Title: TMX1, Thioredoxin related transmembrane protein 1, Equus caballus

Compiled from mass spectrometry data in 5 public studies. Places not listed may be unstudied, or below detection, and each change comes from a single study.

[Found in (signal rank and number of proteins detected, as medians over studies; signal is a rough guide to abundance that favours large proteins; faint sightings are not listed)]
superficial digital flexor tendon	rank 800 of 4600 (1 study)
common digital extensor tendon	rank 740 of 3800 (1 study)
deep digital flexor tendon	rank 830 of 3900 (1 study)
myofibroblasts	rank 940 of 3200 (1 study)
endometrium	rank 1000 of 2000 (1 study)
right atrium	rank 1900 of 4800 (1 study)
left ventricle	rank 1900 of 4500 (1 study)
articular cartilage	rank 1600 of 3000 (1 study)
left atrium	rank 2200 of 4500 (1 study)
right ventricle	rank 2200 of 4600 (1 study)